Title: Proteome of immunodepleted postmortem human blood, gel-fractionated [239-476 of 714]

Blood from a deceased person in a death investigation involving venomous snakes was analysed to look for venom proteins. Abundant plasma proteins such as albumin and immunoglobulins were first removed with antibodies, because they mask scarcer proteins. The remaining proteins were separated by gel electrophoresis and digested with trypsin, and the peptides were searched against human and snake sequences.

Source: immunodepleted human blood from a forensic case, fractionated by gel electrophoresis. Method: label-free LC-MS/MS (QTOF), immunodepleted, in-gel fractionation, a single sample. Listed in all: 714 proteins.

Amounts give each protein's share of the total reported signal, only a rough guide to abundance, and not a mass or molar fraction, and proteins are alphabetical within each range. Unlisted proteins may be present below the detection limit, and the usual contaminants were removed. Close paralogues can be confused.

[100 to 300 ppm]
ABHD14B (Putative protein-lysine deacylase ABHD14B); ACTC1/ACTA1/ACTG2 (Actin, alpha cardiac muscle 1); ACTN1 (Alpha-actinin-1); ADH1A (Alcohol dehydrogenase 1A); ADIPOQ (Adiponectin); AGER (Advanced glycosylation end product-specific receptor); ALCAM (CD166 antigen); ALDH1L1 (Cytosolic 10-formyltetrahydrofolate dehydrogenase); ALDH2 (Aldehyde dehydrogenase, mitochondrial); ALDOC (Fructose-bisphosphate aldolase C); ANK1 (Ankyrin-1); ANXA2/ANXA2P2 (Annexin A2); ATRN (Attractin); BCHE (Cholinesterase); BROX (BRO1 domain-containing protein BROX).
BTD (Biotinidase); C1RL (Complement C1r subcomponent-like protein); CAPZB (F-actin-capping protein subunit beta); CAST (Calpastatin); CBR1 (Carbonyl reductase [NADPH] 1); CES1 (Liver carboxylesterase 1); CLEC3B (Tetranectin); COL14A1 (Collagen alpha-1(XIV) chain); CPB2 (Carboxypeptidase B2); CRLF3 (Cytokine receptor-like factor 3); CRYZ (Quinone oxidoreductase); CTH (Cystathionine gamma-lyase); DAG1 (Dystroglycan 1); DNPH1 (5-hydroxymethyl-dUMP N-hydrolase); ECM1 (Extracellular matrix protein 1).
EIF4A2 (Eukaryotic initiation factor 4A-II); EIF5A/EIF5AL1 (Eukaryotic translation initiation factor 5A-1); ENO3 (Beta-enolase); EPB41 (Protein 4.1); F10 (Coagulation factor X); F5 (Coagulation factor V); FABP1 (Fatty acid-binding protein, liver); FCGR3A (Low affinity immunoglobulin gamma Fc region receptor III-A); FDPS (Farnesyl pyrophosphate synthase); FTL (Ferritin light chain); GALM (Galactose mutarotase); GLO1 (Lactoylglutathione lyase); GLUD1/GLUD2 (Glutamate dehydrogenase 1, mitochondrial); GPT (Alanine aminotransferase 1); GRHPR (Glyoxylate reductase/hydroxypyruvate reductase).
GSTA1/GSTA2/GSTA3 (Glutathione S-transferase A1); GSTP1 (Glutathione S-transferase P); HK1 (Hexokinase-1); HRG (Histidine-rich glycoprotein); HSP90B1 (Endoplasmin); IDE (Insulin-degrading enzyme); LBP (Lipopolysaccharide-binding protein); LYVE1 (Lymphatic vessel endothelial hyaluronic acid receptor 1); MMP8 (Neutrophil collagenase); MMP9 (Matrix metalloproteinase-9); MYH9 (Myosin-9); NAP1L4 (Nucleosome assembly protein 1-like 4); NCAM1 (Neural cell adhesion molecule 1); NIF3L1 (NIF3-like protein 1); NSFL1C (NSFL1 cofactor p47).
ORM2 (Alpha-1-acid glycoprotein 2); PAFAH1B1 (Platelet-activating factor acetylhydrolase IB subunit beta); PAFAH1B3 (Platelet-activating factor acetylhydrolase IB subunit alpha1); PDE4DIP/CDK5RAP2 (Myomegalin); PDIA4 (Protein disulfide-isomerase A4); PITPNA (Phosphatidylinositol transfer protein alpha isoform); PSAT1 (Phosphoserine aminotransferase); PSMA4 (Proteasome subunit alpha type-4); PSMB4 (Proteasome subunit beta type-4); PSMB6 (Proteasome subunit beta type-6); PTPRF (Receptor-type tyrosine-protein phosphatase F); QDPR (Dihydropteridine reductase); RAD23A (UV excision repair protein RAD23 homolog A); RDX (Radixin); RNH1 (Ribonuclease inhibitor).
RNPEP (Aminopeptidase B); RPIA (Ribose-5-phosphate isomerase); S100A9 (Protein S100-A9); SEC14L4 (SEC14-like protein 4); SELL (L-selectin); SERPINA10 (Protein Z-dependent protease inhibitor); SLC2A1 (Solute carrier family 2, facilitated glucose transporter member 1); SOD2 (Superoxide dismutase [Mn], mitochondrial); ST13/ST13P5/ST13P4 (Hsc70-interacting protein); THBS1 (Thrombospondin-1); TLN1 (Talin-1); TPM4 (Tropomyosin alpha-4 chain); TXNL1 (Thioredoxin-like protein 1); TXNRD1 (Thioredoxin reductase 1, cytoplasmic); TYMP (Thymidine phosphorylase).
UROD (Uroporphyrinogen decarboxylase); VNN1 (Pantetheinase); WARS1 (Tryptophan--tRNA ligase, cytoplasmic).

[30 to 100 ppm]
ACAT2 (Acetyl-CoA acetyltransferase, cytosolic); ADA (Adenosine deaminase); ADPRS (ADP-ribosylhydrolase ARH3); AGO2 (Protein argonaute-2); AKR1B1 (Aldo-keto reductase family 1 member B1); AKR1C2 (Aldo-keto reductase family 1 member C2); ALDH16A1 (Aldehyde dehydrogenase family 16 member A1); ALDH4A1 (Delta-1-pyrroline-5-carboxylate dehydrogenase, mitochondrial); ALDH9A1 (4-trimethylaminobutyraldehyde dehydrogenase); ANPEP (Aminopeptidase N); APEX1 (DNA repair nuclease/redox regulator APEX1); APOA2 (Apolipoprotein A-II); APOM (Apolipoprotein M); ARPC1B (Actin-related protein 2/3 complex subunit 1B); ARPC2 (Actin-related protein 2/3 complex subunit 2); ATP6V1A (V-type proton ATPase catalytic subunit A); BCAM (Basal cell adhesion molecule); BHMT2 (S-methylmethionine--homocysteine S-methyltransferase BHMT2); BPNT1 (3'(2'),5'-bisphosphate nucleotidase 1); C11orf54 (Ester hydrolase C11orf54); CAB39 (Calcium-binding protein 39); CAP1 (Adenylyl cyclase-associated protein 1); CAPG (Macrophage-capping protein); CARS1 (Cysteine--tRNA ligase, cytoplasmic); CCS (Copper chaperone for superoxide dismutase).
CEP170/CEP170P1 (Centrosomal protein of 170 kDa); CFP (Properdin); CHL1 (Neural cell adhesion molecule L1-like protein); CKB (Creatine kinase B-type); CLIC1 (Chloride intracellular channel protein 1); CMBL (Carboxymethylenebutenolidase homolog); CMPK1 (UMP-CMP kinase); CPPED1 (Serine/threonine-protein phosphatase CPPED1); CTSD (Cathepsin D); CYB5R3 (NADH-cytochrome b5 reductase 3); CYRIB (CYFIP-related Rac1 interactor B); DDAH1 (N(G),N(G)-dimethylarginine dimethylaminohydrolase 1); EEF2 (Elongation factor 2); EMILIN1 (EMILIN-1); F11 (Coagulation factor XI); FABP3 (Fatty acid-binding protein, heart); FCGBP (IgGFc-binding protein); FGA (Fibrinogen alpha chain); FKBP4 (Peptidyl-prolyl cis-trans isomerase FKBP4); FLNB (Filamin-B); FTCD (Formimidoyltransferase-cyclodeaminase); FTH1 (Ferritin heavy chain); G6PD (Glucose-6-phosphate 1-dehydrogenase); GAA (Lysosomal alpha-glucosidase); GALT (Galactose-1-phosphate uridylyltransferase).
GBE1 (1,4-alpha-glucan-branching enzyme); GGCT (Gamma-glutamylcyclotransferase); GLIPR2 (Golgi-associated plant pathogenesis-related protein 1); GNMT (Glycine N-methyltransferase); GNPDA1 (Glucosamine-6-phosphate deaminase 1); GOT2 (Aspartate aminotransferase, mitochondrial); GPX1 (Glutathione peroxidase 1); GPX3 (Glutathione peroxidase 3); GUK1 (Guanylate kinase); HARS1 (Histidine--tRNA ligase, cytoplasmic); HBA2 (HCG1745306, isoform CRA_a); HDGF (Hepatoma-derived growth factor); HEBP2 (Heme-binding protein 2); HGD (Homogentisate 1,2-dioxygenase); HNRNPK (Heterogeneous nuclear ribonucleoprotein K); HPRT1 (Hypoxanthine-guanine phosphoribosyltransferase); HSP90AB1 (Heat shock protein HSP 90-beta); ILF2 (Interleukin enhancer-binding factor 2); IPO7 (Importin-7); IPO9 (Importin-9); KMT2A (Histone-lysine N-methyltransferase 2A); KPNB1 (Importin subunit beta-1); LHPP (Phospholysine phosphohistidine inorganic pyrophosphate phosphatase); MCAM (Cell surface glycoprotein MUC18); MDH2 (Malate dehydrogenase, mitochondrial).
Mgu (Uroporphyrinogen-III synthase); MPP1 (55 kDa erythrocyte membrane protein); MRI1 (Methylthioribose-1-phosphate isomerase); MST1 (Hepatocyte growth factor-like protein); NAP1L1 (Nucleosome assembly protein 1-like 1); NEO1 (Neogenin); NID1 (Nidogen-1); NIT2 (Omega-amidase NIT2); NUDT5 (ADP-sugar pyrophosphatase); OTUB1 (Ubiquitin thioesterase OTUB1); PAFAH1B2 (Platelet-activating factor acetylhydrolase IB subunit alpha2); PCMT1 (Protein-L-isoaspartate(D-aspartate) O-methyltransferase); PDCD6IP (Programmed cell death 6-interacting protein); PDXP (Chronophin); PFN1 (Profilin-1); PGLS (6-phosphogluconolactonase); PGM2L1 (Glucose 1,6-bisphosphate synthase); PKM (Pyruvate kinase PKM); PLS3 (Plastin-3); PLXDC2 (Plexin domain-containing protein 2); PNPO (Pyridoxine-5'-phosphate oxidase); PPIB (Peptidyl-prolyl cis-trans isomerase B); PPME1 (Protein phosphatase methylesterase 1); PPP2R1A (Serine/threonine-protein phosphatase 2A 65 kDa regulatory subunit A alpha isoform); PREP (Prolyl endopeptidase).
PRKCSH (Glucosidase 2 subunit beta); PROCR (Endothelial protein C receptor); PROS1 (Vitamin K-dependent protein S); PSMB3 (Proteasome subunit beta type-3); PSMB7 (Proteasome subunit beta type-7); PSMF1 (Proteasome inhibitor PI31 subunit); PTK7 (Inactive tyrosine-protein kinase 7); PTPRK (Receptor-type tyrosine-protein phosphatase kappa); PTPRM (Receptor-type tyrosine-protein phosphatase mu); PVR (Poliovirus receptor); QPRT (Nicotinate-nucleotide pyrophosphorylase [carboxylating]); QSOX1 (Sulfhydryl oxidase 1); RAD23B (UV excision repair protein RAD23 homolog B); RGN (Regucalcin); S100A4 (Protein S100-A4); S100A6 (Protein S100-A6); SEC14L2 (SEC14-like protein 2); SERPINA1 (Alpha-1-antitrypsin); SERPINB6 (Serpin B6); SERPINB9 (Serpin B9); SHMT1 (Serine hydroxymethyltransferase, cytosolic); SKP1 (S-phase kinase-associated protein 1); SNCA (Alpha-synuclein); SOD3 (Extracellular superoxide dismutase [Cu-Zn]); STIP1 (Stress-induced-phosphoprotein 1).
STOM (Stomatin); TAGLN2 (Transgelin-2); TARS1 (Threonine--tRNA ligase 1, cytoplasmic); TCN1 (Transcobalamin-1); THOP1 (Thimet oligopeptidase); TP53I3 (Quinone oxidoreductase PIG3); TPM1 (Tropomyosin alpha-1 chain); TSN (Translin); TSNAX (Translin-associated protein X); TTC38 (Tetratricopeptide repeat protein 38); TXN (Thioredoxin); UBE2K (Ubiquitin-conjugating enzyme E2 K); UBE2L3 (Ubiquitin-conjugating enzyme E2 L3); UBE2N/UBE2NL (Ubiquitin-conjugating enzyme E2 N); UBE2V2 (Ubiquitin-conjugating enzyme E2 variant 2); UPB1 (Beta-ureidopropionase); VCAM1 (Vascular cell adhesion protein 1); YARS1 (Tyrosine--tRNA ligase, cytoplasmic); YWHAG (14-3-3 protein gamma); YWHAH (14-3-3 protein eta).